**Proteome of Ruegeria pomeroyi DSS-3 grown on acetate [1-455 of 2278]**

Ruegeria pomeroyi DSS-3 is a marine alphaproteobacterium of the Roseobacter clade and a model for how copiotrophic bacteria use dissolved organic carbon. Here it was grown in batch culture with acetate as its only carbon source, and whole-cell protein was analysed. Like many Roseobacters, it lacks the glyoxylate shunt and assimilates acetate through the ethylmalonyl-CoA pathway.

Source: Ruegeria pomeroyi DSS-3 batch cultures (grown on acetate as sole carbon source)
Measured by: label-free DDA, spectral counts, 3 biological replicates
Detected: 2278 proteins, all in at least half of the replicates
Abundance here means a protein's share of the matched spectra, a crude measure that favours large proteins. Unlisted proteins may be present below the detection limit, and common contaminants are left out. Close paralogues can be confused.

Rank	Id	Accession	Name	Amount (%)
1	SPO3430	SPO3430	Outer membrane porin	1.5
2	groEL	Q5LV15	Chaperonin GroEL	1.2
3	SPO3774	SPO3774	Oligopeptide/dipeptide ABC transporter, periplasmic substrate-binding protein	1
4	SPO2573	SPO2573	Bacterial extracellular solute-binding protein, family 7	0.87
5	tuf1	Q5LMR5	Elongation factor Tu	0.72
6	SPO1171	SPO1171		0.66
7	rpoB	Q5LMQ5	DNA-directed RNA polymerase subunit beta	0.65
8	SPOA0315	SPOA0315		0.59
9	SPO0519	SPO0519	Glutamate/glutamine/aspartate/asparagine ABC transporter, periplasmic substrate-binding protein	0.57
10	rpoC	Q5LMQ6	DNA-directed RNA polymerase subunit beta'	0.53
11	SPO0326	SPO0326		0.52
12	dnaK	Q5LWJ6	Chaperone protein DnaK	0.51
13	atpD	Q5LNP1	ATP synthase subunit beta	0.48
14	SPO2312	SPO2312		0.47
15	SPO3608	SPO3608		0.45
16	SPO2814	SPO2814	Peptide/opine/nickel uptake family ABC transporter, periplasmic substrate-binding protein	0.43
17	SPO0370	SPO0370		0.43
18	SPO2615	SPO2615	NADH-dependent flavin oxidoreductase, Oye family	0.41
19	pnp	Q5LN23	Polyribonucleotide nucleotidyltransferase	0.4
20	tsf	Q5LRZ5	Elongation factor Ts	0.36
21	alaS	Q5LRU1	Alanine--tRNA ligase	0.36
22	SPO2246	SPO2246		0.36
23	tig	Q5LR43	Trigger factor	0.35
24	SPO3712	SPO3712		0.35
25	fusA	Q5LMR4	Elongation factor G	0.34
26	mdh	Q5LXE1	Malate dehydrogenase	0.34
27	SPO1743	SPO1743	Glutamate dehydrogenase	0.34
28	SPO0802	SPO0802		0.33
29	SPO0344	SPO0344		0.32
30	SPO2187	SPO2187	TRAP transporter solute receptor, TAXI family	0.31
31	SPOA0059	SPOA0059		0.3
32	atpA	Q5LNN9	ATP synthase subunit alpha	0.29
33	SPO2820	SPO2820		0.29
34	pckA	Q5LVJ2	Phosphoenolpyruvate carboxykinase (ATP)	0.29
35	SPO0325	SPO0325		0.29
36	SPO0347	SPO0347		0.28
37	SPO0693	SPO0693	Isobutyryl-CoA dehydrogenase	0.27
38	katG	Q5LLG6	Catalase-peroxidase	0.26
39	SPO0719	SPO0719		0.26
40	SPO1813	SPO1813		0.26
41	SPO1939	SPO1939	Branched-chain amino acid ABC transporter, periplasmic substrate-binding protein	0.26
42	rplB	Q5LW59	Large ribosomal subunit protein uL2	0.26
43	SPO2774	SPO2774		0.25
44	SPO3105	SPO3105		0.25
45	SPO0923	SPO0923		0.24
46	SPO1892	SPO1892		0.24
47	SPO0368	SPO0368	Methylmalonyl-CoA mutase	0.24
48	infB	Q5LWL4	Translation initiation factor IF-2	0.24
49	secA1	Q5LWK0	Protein translocase subunit SecA 1	0.23
50	SPO0900	SPO0900		0.23
51	SPO2039	SPO2039		0.23
52	pccA	Q5LUF3	Propionyl-CoA carboxylase alpha chain	0.23
53	SPO0343	SPO0343		0.22
54	SPO1670	SPO1670		0.22
55	SPO2995	SPO2995	Peptide/nickel/opine uptake family ABC transporter, periplasmic substrate-binding protein	0.22
56	SPO3355	SPO3355		0.22
57	SPO2231	SPO2231	Uncharacterized protein	0.22
58	SPO0360	SPO0360		0.22
59	SPO1105	SPO1105	Methylmalonyl-CoA mutase	0.21
60	SPO2210	SPO2210	BNR/Asp-box repeat domain protein	0.21
61	rpoA	Q5LW32	DNA-directed RNA polymerase subunit alpha	0.21
62	SPO3768	SPO3768		0.2
63	SPO2157	SPO2157		0.2
64	SPO3383	SPO3383	Alkyl hydroperoxide reductase C	0.2
65	SPO2613	SPO2613		0.2
66	SPO2203	SPO2203		0.2
67	SPO2780	SPO2780		0.2
68	aspS	Q5LUX6	Aspartate--tRNA(Asp/Asn) ligase	0.19
69	rplO	Q5LW38	Large ribosomal subunit protein uL15	0.19
70	rpsB	Q5LRZ4	Small ribosomal subunit protein uS2	0.19
71	SPOA0414	SPOA0414	Xanthine dehydrogenase family protein, large subunit	0.19
72	SPO0720	SPO0720		0.18
73	SPO2986	SPO2986	Tellurite resistance protein	0.18
74	SPO2241	SPO2241		0.18
75	SPO1899	SPO1899		0.18
76	rplI	Q5LR48	Large ribosomal subunit protein bL9	0.18
77	metK	Q5LLL2	S-adenosylmethionine synthase	0.18
78	SPO1893	SPO1893		0.18
79	valS	Q5LP30	Valine--tRNA ligase	0.18
80	SPO0379	SPO0379	Sugar ABC transporter, periplasmic sugar-binding protein	0.18
81	SPO2133	SPO2133	Outer membrane protein, putative	0.18
82	clpX	Q5LUP9	ATP-dependent Clp protease ATP-binding subunit ClpX	0.18
83	SPO0352	SPO0352		0.18
84	SPO0063	SPO0063		0.18
85	SPO0133	SPO0133	PAN domain protein	0.17
86	SPO1431	SPO1431	O-acetylhomoserine aminocarboxypropyltransferase	0.17
87	rpsG	Q5LMR3	Small ribosomal subunit protein uS7	0.17
88	SPO1094	SPO1094		0.17
89	SPO3720	SPO3720		0.17
90	SPO2295	SPO2295		0.17
91	SPO0316	SPO0316	Electron transfer flavoprotein-ubiquinone oxidoreductase	0.17
92	proS	Q5LUD3	Proline--tRNA ligase	0.16
93	leuB	Q5LWZ5	3-isopropylmalate dehydrogenase	0.16
94	pheT	Q5LMS3	Phenylalanine--tRNA ligase beta subunit	0.16
95	SPO1865	SPO1865		0.16
96	SPO0446	SPO0446		0.16
97	SPO0340	SPO0340		0.16
98	rplT	Q5LMG5	Large ribosomal subunit protein bL20	0.16
99	purH	Q5LN38	Bifunctional purine biosynthesis protein PurH	0.16
100	rplC	Q5LLU6	Large ribosomal subunit protein uL3	0.16
101	SPO0155	SPO0155		0.16
102	rplU	Q5LRY0	Large ribosomal subunit protein bL21	0.16
103	SPO1942	SPO1942	Phospho-2-dehydro-3-deoxyheptonate aldolase	0.16
104	SPO1519	SPO1519		0.16
105	SPO1921	SPO1921	Pyridoxal-phosphate dependent enzyme	0.15
106	thrS	Q5LTX8	Threonine--tRNA ligase	0.15
107	rpsD	Q5LNM2	Small ribosomal subunit protein uS4	0.15
108	SPO3778	SPO3778	Oligopeptide/dipeptide ABC transporter, ATP-binding protein	0.15
109	SPO1809	SPO1809	Nucleotidyltransferase/CBS/cyclic nucleotide-binding domain protein	0.15
110	rpsC	Q5LW56	Small ribosomal subunit protein uS3	0.15
111	SPO0150	SPO0150		0.15
112	SPO2271	SPO2271		0.15
113	SPO0346	SPO0346		0.15
114	SPO3861	SPO3861		0.15
115	argS	Q5LQI6	Arginine--tRNA ligase	0.15
116	SPOA0208	SPOA0208	Oxidoreductase, FAD-binding protein	0.15
117	argG	Q5LWG3	Argininosuccinate synthase	0.15
118	SPO2453	SPO2453		0.15
119	SPO2777	SPO2777		0.15
120	SPOA0039	SPOA0039	Cytochrome c domain-containing protein	0.15
121	SPO1240	SPO1240	Type I secretion outer membrane protein, TolC family	0.15
122	SPO3079	SPO3079		0.15
123	fhs1	Q5LNV0	Formate--tetrahydrofolate ligase	0.15
124	rplS	Q5LNE8	Large ribosomal subunit protein bL19	0.15
125	leuS	Q5LMY0	Leucine--tRNA ligase	0.15
126	SPO1330	SPO1330		0.15
127	SPO2051	SPO2051		0.15
128	SPO3328	SPO3328		0.15
129	SPO3034	SPO3034	phosphoenolpyruvate--protein phosphotransferase	0.14
130	SPO3194	SPO3194	Vitamin B12-dependent ribonucleotide reductase	0.14
131	SPO2290	SPO2290	Porin domain-containing protein	0.14
132	SPO2853	SPO2853	Cobaltochelatase subunit CobS	0.14
133	SPO2857	SPO2857	Metallopeptidase, family M24	0.14
134	SPO2305	SPO2305		0.14
135	SPO2242	SPO2242		0.14
136	SPO2234	SPO2234	Peptidyl-prolyl cis-trans isomerase	0.14
137	purA	Q5LTU4	Adenylosuccinate synthetase	0.14
138	SPO2628	SPO2628	TRAP transporter solute receptor, DctP family	0.14
139	SPO3850	SPO3850	S-(hydroxymethyl)glutathione dehydrogenase	0.14
140	gatB	Q5LPK1	Aspartyl/glutamyl-tRNA(Asn/Gln) amidotransferase subunit B	0.14
141	SPO3894	SPO3894		0.14
142	SPO0706	SPO0706	Oligopeptide ABC transporter, periplasmic oligopeptide-binding protein	0.14
143	SPO1329	SPO1329	Protein HflK	0.14
144	SPO0632	SPO0632	D-isomer specific 2-hydroxyacid dehydrogenase family protein	0.14
145	SPO3408	SPO3408	Acetyl-CoA C-acetyltransferase	0.14
146	SPO3473	SPO3473	Polyamine ABC trasnporter, periplasmic polyamine-binding protein	0.14
147	SPO0355	SPO0355	Uncharacterized protein	0.14
148	SPO3812	SPO3812	Carboxyl-terminal protease family protein	0.14
149	SPO0078	SPO0078		0.14
150	SPO1860	SPO1860	Twin-arginine translocation pathway signal sequence domain protein	0.13
151	SPO2839	SPO2839		0.13
152	ilvC	Q5LTP7	Ketol-acid reductoisomerase (NADP(+))	0.13
153	SPO0945	SPO0945	AsmA family protein	0.13
154	SPO3566	SPO3566	Cytoplasmic protein	0.13
155	SPO1359	SPO1359		0.13
156	SPO0101	SPO0101	Peptide/opine/nickel uptake family ABC transporter, periplasmic substrate-binding protein	0.13
157	SPO0673	SPO0673		0.13
158	metG	Q5LTL1	Methionine--tRNA ligase	0.13
159	SPO1293	SPO1293		0.13
160	rplD	Q5LLU7	Large ribosomal subunit protein uL4	0.13
161	rplA	Q5LMQ0	Large ribosomal subunit protein uL1	0.13
162	SPO3576	SPO3576	OmpA domain protein	0.13
163	SPO3844	SPO3844		0.13
164	SPO3851	SPO3851	HemY domain protein	0.13
165	rplL	Q5LMQ4	Large ribosomal subunit protein bL12	0.13
166	SPO2345	SPO2345	Sarcosine oxidase, alpha subunit family	0.13
167	SPO2597	SPO2597	Peptidase, M20/M25/M40 family	0.13
168	SPO3533	SPO3533	Elongation factor G	0.12
169	SPO3469	SPO3469		0.12
170	SPO0648	SPO0648	Bmp family protein	0.12
171	groES	Q5LV16	Co-chaperonin GroES	0.12
172	ileS	Q5LNR7	Isoleucine--tRNA ligase	0.12
173	SPO1413	SPO1413		0.12
174	SPO3082	SPO3082		0.12
175	SPO2329	SPO2329	PQQ enzyme repeat family protein	0.12
176	SPO3325	SPO3325	Uncharacterized protein	0.12
177	eno	Q5LQL4	Enolase	0.12
178	gltX1	Q5LWB2	Glutamate--tRNA ligase 1	0.12
179	SPO1750	SPO1750		0.12
180	purL	Q5LS98	Phosphoribosylformylglycinamidine synthase subunit PurL	0.12
181	serS	Q5LR07	Serine--tRNA ligase	0.12
182	SPO2739	SPO2739	serine-type D-Ala-D-Ala carboxypeptidase	0.12
183	SPO2926	SPO2926		0.12
184	SPO1417	SPO1417	Helicase, putative	0.12
185	rpsM	Q5LW34	Small ribosomal subunit protein uS13	0.12
186	SPO0398	SPO0398	Leucine-binding protein domain-containing protein	0.12
187	atpG	Q5LNP0	ATP synthase gamma chain	0.12
188	SPOA0440	SPOA0440		0.12
189	SPO3728	SPO3728	Type I secretion system ATPase	0.12
190	SPO3169	SPO3169		0.12
191	SPO1812	SPO1812		0.12
192	SPO2686	SPO2686	LysM domain/M23/M37 peptidase	0.12
193	SPO3287	SPO3287	Ferric iron ABC transporter, periplasmic ferric iron-binding protein	0.12
194	SPO1916	SPO1916	Aminotransferase, class V	0.12
195	SPO3083	SPO3083		0.11
196	leuC	Q5LX06	3-isopropylmalate dehydratase large subunit	0.11
197	SPO3441	SPO3441	DUF2125 domain-containing protein	0.11
198	SPO1333	SPO1333	Probable periplasmic serine endoprotease DegP-like	0.11
199	SPO3886	SPO3886	Transporter, Tim44 family	0.11
200	SPO1761	SPO1761		0.11
201	SPO3036	SPO3036	Metallo-beta-lactamase family protein	0.11
202	SPO3631	SPO3631	OmpA domain protein	0.11
203	SPO2145	SPO2145	PpiC domain-containing protein	0.11
204	SPO1733	SPO1733		0.11
205	pgk	Q5LR94	Phosphoglycerate kinase	0.11
206	SPO0012	SPO0012		0.11
207	tyrS	Q5LQK5	Tyrosine--tRNA ligase	0.11
208	gatA	Q5LP80	Glutamyl-tRNA(Gln) amidotransferase subunit A	0.11
209	SPOA0057	SPOA0057		0.11
210	rpsE	Q5LW41	Small ribosomal subunit protein uS5	0.11
211	SPOA0434	SPOA0434		0.11
212	SPO0271	SPO0271		0.11
213	rpsK	Q5LW33	Small ribosomal subunit protein uS11	0.11
214	SPO0422	SPO0422		0.11
215	tolB	Q5LNU4	Tol-Pal system protein TolB	0.11
216	rpsJ	Q5LLU5	Small ribosomal subunit protein uS10	0.11
217	glyA1	Q5LPA8	Serine hydroxymethyltransferase	0.11
218	SPO1498	SPO1498	Fumarate hydratase class I	0.11
219	SPO2275	SPO2275		0.11
220	pheS	Q5LMG9	Phenylalanine--tRNA ligase alpha subunit	0.11
221	SPO2988	SPO2988	Antifreeze protein, type I	0.11
222	SPO0633	SPO0633		0.11
223	SPO3772	SPO3772	NADH ubiquinone oxidoreductase, putative	0.1
224	SPO3382	SPO3382	Aldehyde dehydrogenase family protein	0.1
225	SPOA0316	SPOA0316	Amidohydrolase domain protein	0.1
226	SPO2201	SPO2201	CBS domain protein	0.1
227	rplF	Q5LW43	Large ribosomal subunit protein uL6	0.1
228	SPOA0205	SPOA0205	Serine protease, subtilase family	0.1
229	SPOA0412	SPOA0412	Xanthine dehydrogenase family protein, medium subunit	0.1
230	SPO1010	SPO1010		0.1
231	SPO1734	SPO1734		0.1
232	SPOA0033	SPOA0033		0.1
233	SPOA0028	SPOA0028		0.1
234	SPO0560	SPO0560	Oligopeptide ABC transporter, periplasmic oligopeptide-binding protein	0.1
235	SPO3744	SPO3744		0.1
236	SPO1358	SPO1358		0.1
237	SPO1204	SPO1204		0.1
238	SPO2218	SPO2218		0.1
239	SPO3550	SPO3550		0.1
240	ade	Q5LM18	Adenine deaminase	0.099
241	SPOA0015	SPOA0015		0.099
242	SPO3147	SPO3147		0.099
243	SPO2841	SPO2841		0.099
244	SPO3604	SPO3604	Probable branched-chain-amino-acid aminotransferase	0.098
245	SPO3617	SPO3617	Peptidoglycan-binding protein, putative	0.098
246	ilvD	Q5LN98	Dihydroxy-acid dehydratase	0.097
247	SPO1673	SPO1673		0.097
248	SPO2587	SPO2587		0.096
249	SPO3527	SPO3527	Universal stress protein family protein	0.096
250	murG	Q5LU63	UDP-N-acetylglucosamine--N-acetylmuramyl-(pentapeptide) pyrophosphoryl-undecaprenol N-acetylglucosamine transferase	0.096
251	SPO3012	SPO3012	Inositol-1-monophosphatase	0.095
252	SPOA0433	SPOA0433	Esterase EstC, putative	0.095
253	SPO2634	SPO2634	Sulfite reductase, putative	0.095
254	SPO0825	SPO0825	Branched-chain amino acid ABC transporter, periplasmic substrate-binding protein	0.093
255	SPO2151	SPO2151		0.093
256	SPO0401	SPO0401		0.092
257	SPO1497	SPO1497	Efflux transporter, RND family, MFP subunit	0.092
258	argH	Q5LXC0	Argininosuccinate lyase	0.092
259	rplM	Q5LSS5	Large ribosomal subunit protein uL13	0.092
260	SPO3071	SPO3071		0.091
261	SPO2934	SPO2934		0.091
262	SPO3719	SPO3719	3-mercaptopyruvate sulfurtransferase	0.091
263	SPO0601	SPO0601	Saccharopine dehydrogenase	0.091
264	SPO0455	SPO0455		0.09
265	SPO1543	SPO1543	Peptide/opine/nickel uptake family ABC transporter, periplasmic substrate-binding protein	0.09
266	SPO1443	SPO1443		0.09
267	SPO0004	SPO0004		0.09
268	SPO0635	SPO0635	Aminomethyl transferase family protein	0.09
269	SPO3220	SPO3220	cysteine-S-conjugate beta-lyase	0.089
270	SPO2018	SPO2018		0.089
271	SPO1306	SPO1306	His/Glu/Gln/Arg/opine family ABC transporter, periplasmic His/Glu/Gln/Arg/opine family-binding protein	0.089
272	SPO0361	SPO0361		0.089
273	SPOA0123	SPOA0123	Uncharacterized protein	0.089
274	SPO1933	SPO1933	Invasion associated family protein	0.088
275	SPOA0282	SPOA0282	Long-chain-fatty-acid--CoA ligase, putative	0.088
276	SPO0317	SPO0317	TPR domain protein	0.088
277	SPO3600	SPO3600		0.088
278	SPO2142	SPO2142		0.088
279	rplE	Q5LW46	Large ribosomal subunit protein uL5	0.088
280	SPO2920	SPO2920		0.087
281	SPO3717	SPO3717	Cytosol aminopeptidase family protein	0.087
282	argJ	Q5LWL6	Arginine biosynthesis bifunctional protein ArgJ	0.086
283	SPO0147	SPO0147	enoyl-CoA hydratase	0.086
284	SPO1871	SPO1871	Mechanosensitive ion channel family protein	0.086
285	SPO0414	SPO0414	Peptidyl-dipeptidase, putative	0.086
286	SPO3323	SPO3323	ATPase AAA-type core domain-containing protein	0.086
287	thyX	Q5LTY7	Flavin-dependent thymidylate synthase	0.085
288	SPO3246	SPO3246		0.085
289	SPO3159	SPO3159		0.085
290	SPO2240	SPO2240		0.085
291	SPO1788	SPO1788	Thiamine pyrimidine synthase	0.084
292	SPO0408	SPO0408		0.084
293	SPO0903	SPO0903		0.084
294	nuoD	Q5LPR7	NADH-quinone oxidoreductase subunit D	0.084
295	SPO0522	SPO0522	Glutamate/glutamine/aspartate/asparagine ABC transporter, ATP-binding protein	0.084
296	SPO3770	SPO3770		0.084
297	SPO1291	SPO1291		0.084
298	SPO2617	SPO2617	SPFH domain/band 7 family protein	0.084
299	SPO1756	SPO1756	Polysaccharide biosynthesis/export protein	0.084
300	recA	Q5LRU0	Protein RecA	0.084
301	SPO0392	SPO0392		0.083
302	SPO1354	SPO1354	Peptidoglycan binding domain protein	0.083
303	SPO2222	SPO2222	Dihydrolipoyl dehydrogenase	0.083
304	SPO0284	SPO0284	Dihydroorotase, multifunctional complex type	0.082
305	gltX2	Q5LRH2	Glutamate--tRNA ligase 2	0.082
306	proA	Q5LRY6	Gamma-glutamyl phosphate reductase	0.082
307	SPO2102	SPO2102		0.082
308	SPO2198	SPO2198		0.081
309	SPO3423	SPO3423	Thioredoxin	0.081
310	pyrH	Q5LSV4	Uridylate kinase	0.081
311	SPO2456	SPO2456	Parvulin-like PPIase	0.081
312	SPO1398	SPO1398	Efflux transporter, RND family, MFP subunit	0.081
313	guaA	Q5LRL6	GMP synthase [glutamine-hydrolyzing]	0.08
314	SPO1803	SPO1803	Iron-sulfur cluster carrier protein	0.08
315	SPO0142	SPO0142		0.08
316	SPO2591	SPO2591	27 kDa outer membrane protein, putative	0.079
317	SPO0139	SPO0139	ATPase, MoxR family	0.079
318	SPO2609	SPO2609	Alcohol dehydrogenase 2	0.079
319	rplK	Q5LMP9	Large ribosomal subunit protein uL11	0.079
320	SPO2065	SPO2065		0.079
321	tal	Q5LNS5	Probable transaldolase	0.078
322	SPO3418	SPO3418	Amidase family protein	0.078
323	nuoC	Q5LPR5	NADH-quinone oxidoreductase subunit C	0.078
324	SPO3891	SPO3891		0.078
325	secB	Q5LLN4	Protein-export protein SecB	0.078
326	SPO3665	SPO3665	Bacterial extracellular solute-binding protein, family 7	0.078
327	SPO1810	SPO1810	Sodium/solute symporter family protein	0.078
328	SPO2276	SPO2276		0.078
329	SPO3425	SPO3425	Exodeoxyribonuclease III, putative	0.077
330	SPO2677	SPO2677		0.077
331	SPO0792	SPO0792	6-phosphogluconate dehydrogenase domain protein	0.077
332	SPO1292	SPO1292		0.077
333	rplP	Q5LW55	Large ribosomal subunit protein uL16	0.077
334	SPO3729	SPO3729	Membrane fusion protein (MFP) family protein	0.077
335	SPO0124	SPO0124		0.077
336	SPO2053	SPO2053	Metal-dependent carboxypeptidase	0.076
337	dapA	Q5LMK7	4-hydroxy-tetrahydrodipicolinate synthase	0.076
338	purC	Q5LS81	Phosphoribosylaminoimidazole-succinocarboxamide synthase	0.076
339	SPO3777	SPO3777	Oligopeptide/dipeptide ABC transporter, ATP-binding protein	0.076
340	hisC	Q5LNM6	Histidinol-phosphate aminotransferase	0.076
341	atpF	Q5LNH2	ATP synthase subunit b	0.076
342	SPO3817	SPO3817		0.075
343	SPO3626	SPO3626		0.075
344	hisS	Q5LVN3	Histidine--tRNA ligase	0.075
345	SPO3030	SPO3030	Efflux ABC transporter, transmembrane ATP-binding protein	0.075
346	SPO0946	SPO0946		0.075
347	SPO2578	SPO2578		0.075
348	SPO1022	SPO1022	Transcriptional regulator, putative	0.074
349	SPO2808	SPO2808	Amidohydrolase family protein	0.074
350	SPO3555	SPO3555	Transglycosylase, Slt family	0.074
351	SPO1352a	SPO1352a	Uncharacterized protein	0.074
352	murA	Q5LL90	UDP-N-acetylglucosamine 1-carboxyvinyltransferase	0.074
353	SPO1166	SPO1166	Aminotransferase, class III family	0.074
354	SPO1429	SPO1429		0.074
355	SPO3019	SPO3019	Xanthine dehydrogenase family protein, large subunit	0.074
356	SPO2146	SPO2146		0.073
357	SPO2733	SPO2733		0.073
358	SPO0097	SPO0097	Aldehyde dehydrogenase family protein	0.073
359	SPO2735	SPO2735		0.073
360	SPO1131	SPO1131	Glycine betaine/proline ABC transporter, periplasmic substrate-binding protein	0.073
361	rplQ	Q5LW31	Large ribosomal subunit protein bL17	0.073
362	SPO1884	SPO1884	Homocysteine S-methyltransferase family protein	0.073
363	SPO3713	SPO3713	DUF4139 domain-containing protein	0.073
364	SPO3107	SPO3107		0.072
365	SPO2077	SPO2077	Twin-arginine translocation pathway signal sequence domain protein, putative	0.072
366	lepA	Q5LUS0	Elongation factor 4	0.072
367	SPO1264	SPO1264		0.072
368	SPO2585	SPO2585		0.072
369	hisD	Q5LL27	Histidinol dehydrogenase	0.071
370	SPO1209	SPO1209	Microcystinase C	0.071
371	ligA	Q5LST6	DNA ligase	0.071
372	SPO2326	SPO2326	Helix-hairpin-helix DNA-binding motif class 1 domain-containing protein	0.071
373	SPO3060	SPO3060		0.07
374	SPO3446	SPO3446	Thiol:disulfide interchange protein, DsbA family	0.07
375	SPO1328	SPO1328		0.07
376	SPO2925	SPO2925	Sporulation related protein	0.07
377	SPO0847	SPO0847	Non-ribosomal peptide synthetase	0.07
378	SPO1863	SPO1863	Pterin-binding enzyme domain protein	0.07
379	SPO3354	SPO3354	phosphoserine transaminase	0.07
380	rplY	Q5LV90	Large ribosomal subunit protein bL25	0.07
381	SPO2583	SPO2583	Amidase family protein	0.069
382	SPO2233	SPO2233	Peptidyl-prolyl cis-trans isomerase	0.069
383	rplN	Q5LW48	Large ribosomal subunit protein uL14	0.069
384	SPO1839	SPO1839	Probable sugar-binding periplasmic protein	0.069
385	SPO3228	SPO3228		0.069
386	glmU	Q5LPQ1	Bifunctional protein GlmU	0.069
387	SPO1905	SPO1905	Fumarate hydratase	0.068
388	SPO2813	SPO2813	Glutathione import ATP-binding protein GsiA	0.068
389	SPO3830	SPO3830		0.068
390	SPOA0432	SPOA0432		0.068
391	SPO3852	SPO3852	Mitochondrial inner membrane protein	0.068
392	SPO0231	SPO0231	Alcohol dehydrogenase, zinc-containing	0.067
393	SPO3859	SPO3859	DUF2853 family protein	0.067
394	SPO2340	SPO2340		0.067
395	SPO0779	SPO0779		0.067
396	SPO0504	SPO0504	Lipoprotein	0.067
397	SPO3537	SPO3537		0.067
398	SPO1692	SPO1692		0.067
399	SPO0645	SPO0645	Multidrug resistance efflux pump, putative	0.067
400	SPO3309	SPO3309	Saccharopine dehydrogenase, putative	0.067
401	SPO2819	SPO2819		0.067
402	SPO2608	SPO2608	Aldehyde dehydrogenase, putative	0.067
403	SPO2984	SPO2984	Pseudouridine synthase	0.066
404	rpsF	Q5LR50	Small ribosomal subunit protein bS6	0.066
405	SPO2330	SPO2330	Tetratricopeptide repeat-like domain-containing protein	0.066
406	SPO2855	SPO2855	Cobaltochelatase subunit CobT	0.066
407	SPOA0439	SPOA0439		0.066
408	SPO2349	SPO2349		0.065
409	SPO0817	SPO0817		0.065
410	ndk	Q5LQP4	Nucleoside diphosphate kinase	0.065
411	SPO1370	SPO1370	Aminotransferase family protein	0.065
412	SPO2023	SPO2023		0.065
413	SPO0010	SPO0010		0.065
414	accA	Q5LME7	Acetyl-coenzyme A carboxylase carboxyl transferase subunit alpha	0.064
415	rpsH	Q5LW44	Small ribosomal subunit protein uS8	0.064
416	pyrG	Q5LTV0	CTP synthase	0.064
417	SPO0058	SPO0058	Parvulin-like PPIase	0.064
418	SPO1427	SPO1427	Type IV pilus biogenesis protein PilP	0.064
419	SPO2746	SPO2746	Peptidoglycan binding-like domain-containing protein	0.064
420	SPO1272	SPO1272	Uncharacterized protein	0.064
421	SPO1085	SPO1085	Carboxyvinyl-carboxyphosphonate phosphorylmutase	0.064
422	rpmA	Q5LRY1	Large ribosomal subunit protein bL27	0.064
423	trpA	Q5LV87	Tryptophan synthase alpha chain	0.063
424	SPO2915	SPO2915	3-methylmercaptopropionyl-CoA dehydrogenase	0.063
425	SPOA0306	SPOA0306	Small ribosomal subunit protein bS1	0.063
426	SPO1405	SPO1405	Tyrosinase domain protein	0.063
427	trpB	Q5LV94	Tryptophan synthase beta chain	0.063
428	SPO2571	SPO2571	TRAP transporter, DctM subunit, putative	0.063
429	greA	Q5LXA4	Transcription elongation factor GreA	0.063
430	SPO3472	SPO3472		0.063
431	dnaJ	Q5LWJ5	Chaperone protein DnaJ	0.063
432	rplX	Q5LW47	Large ribosomal subunit protein uL24	0.063
433	purQ	Q5LS78	Phosphoribosylformylglycinamidine synthase subunit PurQ	0.062
434	SPO1210	SPO1210	Oligopeptide ABC transporter, periplasmic oligopeptide-binding protein	0.062
435	SPO3035	SPO3035	Aspartokinase	0.062
436	leuD	Q5LX07	3-isopropylmalate dehydratase small subunit	0.062
437	SPO3171	SPO3171	OmpA domain protein	0.062
438	SPO3342	SPO3342	AMP nucleosidase	0.062
439	SPO3411	SPO3411	Gamma-glutamyltranspeptidase, putative	0.061
440	SPO0773	SPO0773	acetyl-CoA C-acyltransferase	0.061
441	hslU	Q5LLP0	ATP-dependent protease ATPase subunit HslU	0.061
442	SPO2167	SPO2167		0.061
443	pgi	Q5LRS9	Glucose-6-phosphate isomerase	0.061
444	SPO2788	SPO2788		0.061
445	SPO0232	SPO0232	Quinone oxidoreductase, putative	0.061
446	SPO1674	SPO1674	Phosphatidate cytidylyltransferase	0.061
447	SPO2435	SPO2435	Fumarylacetoacetate hydrolase family protein	0.061
448	SPO2904	SPO2904	Ser/Thr protein phosphatase/nucleotidase, putative	0.061
449	SPO3516	SPO3516		0.06
450	SPO3276	SPO3276		0.06
451	SPO3320	SPO3320	DUF1523 domain-containing protein	0.06
452	metAA	Q5LSN6	Homoserine O-acetyltransferase	0.06
453	frr	Q5LSV2	Ribosome-recycling factor	0.06
454	gpt	Q5LRI5	Xanthine-guanine phosphoribosyltransferase	0.06
455	SPO3151	SPO3151	HAD-superfamily subfamily IIA hydrolase, TIGR01459	0.06

The most abundant proteins include an outer membrane porin and several periplasmic substrate-binding proteins of ABC and TRAP transporters, which fits the many uptake systems of this nutrient-scavenging marine bacterium. Methylmalonyl-CoA mutase, part of the ethylmalonyl-CoA pathway, and phosphoenolpyruvate carboxykinase, which feeds gluconeogenesis, rank high. Both suit growth on a two-carbon substrate.